**unc-52 (Basement membrane proteoglycan) in Caenorhabditis elegans [Q06561]**

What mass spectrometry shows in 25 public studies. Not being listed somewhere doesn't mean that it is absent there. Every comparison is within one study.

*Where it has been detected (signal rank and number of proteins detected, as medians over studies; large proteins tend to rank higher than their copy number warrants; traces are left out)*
young adult  no. 60 of 3000 (2 studies, 18 to 100)
L4 larva  no. 130 of 1700 (1 study)
whole animal  no. 360 of 4700 (4 studies, 120 to 860)
whole organism  no. 630 of 4100 (6 studies, 230 to 2800)
adult worm  no. 450 of 2100 (1 study)
whole body  no. 940 of 5100 (5 studies, 320 to 3100)
gravid adult  no. 810 of 3400 (1 study)
dauer larva  no. 1200 of 3100 (1 study)
gonad  no. 1800 of 2500 (1 study)
larva  no. 2200 of 3300 (1 study)

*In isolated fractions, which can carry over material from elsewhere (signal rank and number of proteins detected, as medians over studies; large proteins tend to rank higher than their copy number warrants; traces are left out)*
larva, soluble fraction  no. 43 of 790 (1 study)
whole animal, insoluble fraction  no. 160 of 3900 (1 study)
whole animal, polysomes  no. 440 of 2900 (1 study)

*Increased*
mobility class C vs mobility class A, in single whole aged Caenorhabditis elegans worms: 1.5x (n=10)
day 6 vs day 0, wild type, in insoluble protein aggregates from Caenorhabditis elegans: 2x (n=3)
200 µg/mL silica nanoparticles vs water mock control, in whole 4-day-old adult Caenorhabditis elegans EG1285 unc-47p::GFP GABAergic reporter worms: 1.6x (n=6)

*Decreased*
L3 larvae (exiting dauer) vs dauer larvae, in whole daf-2(e1370) mutant Caenorhabditis elegans larvae: 11x (n=3)
cisplatin (300 ug/ml, 6 h) vs untreated, in sek-1 mutants, in 1-day-old adult Caenorhabditis elegans sek-1 mutant worms: 1.4x (n=4)

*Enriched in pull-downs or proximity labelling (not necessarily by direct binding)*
ENDU-2::EGFP pull-down vs control pull-down, in anti-GFP immunoprecipitates from Caenorhabditis elegans animals: quantified only in ENDU-2 IP (n=2)